Glycine max 60S ribosomal protein L36 (LOC100795507)

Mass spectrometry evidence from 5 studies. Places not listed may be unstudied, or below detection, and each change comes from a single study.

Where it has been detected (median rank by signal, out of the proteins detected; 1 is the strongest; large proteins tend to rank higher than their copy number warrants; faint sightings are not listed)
tofu: rank 310 of 1300 (1 study)
radicle: rank 480 of 3100 (1 study)
leaf: rank 700 of 4500 (2 studies, 520 to 870)
root: rank 1000 of 5500 (1 study)

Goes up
flooding (2 days) vs non-flooded, in mutant line [roots including hypocotyl of 4-day-old soybean seedlings, flooding-tolerant mutant line]: 1.6x (n=3)